Os05g0306000 protein (Os05g0306000), Oryza sativa

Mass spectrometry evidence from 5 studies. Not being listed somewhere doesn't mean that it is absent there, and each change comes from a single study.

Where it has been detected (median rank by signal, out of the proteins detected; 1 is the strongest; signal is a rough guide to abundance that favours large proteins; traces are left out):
seedling	no. 1900 of 4200 (1 study)
leaf	no. 2700 of 7500 (3 studies, 2200 to 3200)
seed	no. 2700 of 6000 (1 study)
shoot (Oryza sativa with Rhizoctonia solani)	no. 2300 of 4300 (1 study)
shoot	no. 2500 of 4300 (1 study)